## 2-Amino-1-phenylethanol

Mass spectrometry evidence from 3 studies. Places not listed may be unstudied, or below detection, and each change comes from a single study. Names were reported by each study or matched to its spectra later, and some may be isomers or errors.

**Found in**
blood plasma (Homo sapiens) — 1 study
urine (Homo sapiens) — 1 study

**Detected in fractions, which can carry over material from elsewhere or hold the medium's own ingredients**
egg, polar extract (Apis mellifera) — 1 study

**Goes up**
Wilson disease vs healthy, in blood plasma from people: 2.1-fold (n=15)